**ZMO1754 (Aldehyde Dehydrogenase), Zymomonas mobilis**

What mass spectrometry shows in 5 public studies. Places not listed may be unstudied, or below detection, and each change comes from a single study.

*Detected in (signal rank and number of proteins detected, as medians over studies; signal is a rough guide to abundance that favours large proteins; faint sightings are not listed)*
cultured cells | no. 270 of 1500 (5 studies, 160 to 320)

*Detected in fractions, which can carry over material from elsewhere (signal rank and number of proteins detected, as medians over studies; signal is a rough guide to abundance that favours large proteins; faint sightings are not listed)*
cultured cells, culture medium | no. 310 of 1200 (1 study)

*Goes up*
Zymomonas mobilis ZM4 cultures in minimal glucose medium; oxygen exposure for 15 min vs anaerobic time zero: 1.5-fold (n=3)
Zymomonas mobilis ZM4 cultures in minimal glucose medium; oxygen exposure for 30 min vs anaerobic time zero: 2.2-fold (n=3)
Zymomonas mobilis ZM4 cultures in minimal glucose medium; oxygen exposure for 60 min vs anaerobic time zero: 2-fold (n=3)
Zymomonas mobilis ZM4 cultures in minimal glucose medium; oxygen exposure for 120 min vs anaerobic time zero: 1.7-fold (n=3)
cell pellets of Zymomonas mobilis ZM4 expressing Caulobacter crescentus glycosyl hydrolase GH3; cellobiose-adapted growth vs glucose growth: 14-fold (n=3)
cell pellets of Zymomonas mobilis ZM4 expressing Caulobacter crescentus glycosyl hydrolase GH3; sucrose-adapted growth vs glucose growth: 4.6-fold (n=3)
extracellular fraction (culture supernatant) of Zymomonas mobilis ZM4 expressing Caulobacter crescentus glycosyl hydrolase GH3; cellobiose-adapted growth vs glucose growth: 11-fold (n=3)
extracellular fraction (culture supernatant) of Zymomonas mobilis ZM4 expressing Caulobacter crescentus glycosyl hydrolase GH3; sucrose-adapted growth vs glucose growth: 5.9-fold (n=3)
Zymomonas mobilis ZM4 cells grown in rich medium with glucose; aerobic vs anaerobic growth, rich medium, growth phase: 4.9-fold (n=3)
Zymomonas mobilis ZM4 cells grown in rich medium with glucose; aerobic vs anaerobic growth, rich medium, stationary phase: 4.1-fold (n=3)
anaerobic minimal-medium cultures of Zymomonas mobilis ZM4 grown on glucose; ammonium-limited shift to N2 fixation (1 h) vs ammonium-replete control at 1 h: 1.8-fold (n=2)
anaerobic minimal-medium cultures of Zymomonas mobilis ZM4 grown on glucose; ammonium-limited shift to N2 fixation (2 h) vs ammonium-replete control at 2 h: 1.8-fold (n=2)
anaerobic minimal-medium cultures of Zymomonas mobilis ZM4 grown on glucose; 6 h vs first sample during ammonium-limited shift to N2 fixation: 6-fold (n=3)

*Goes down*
Zymomonas mobilis ZM4 cells grown in minimal medium with glucose vs Zymomonas mobilis ZM4 cells grown in rich medium with glucose; minimal vs rich medium, anaerobic, stationary phase: 1.9-fold (n=3)
Zymomonas mobilis ZM4 cultures grown anaerobically; 25% hydrolysate vs minimal medium: 1.9-fold (n=3)
Zymomonas mobilis ZM4 cultures grown anaerobically; 50% hydrolysate vs minimal medium: 2.2-fold (n=3)
Zymomonas mobilis ZM4 cultures grown anaerobically; 0.3 M ethanol vs untreated minimal medium: 1.5-fold (n=3)
Zymomonas mobilis ZM4 cultures grown anaerobically; 0.6 M ethanol vs untreated minimal medium: 1.7-fold (n=3)
Zymomonas mobilis ZM4 cultures grown anaerobically; 0.8 M ethanol vs untreated minimal medium: 1.8-fold (n=3)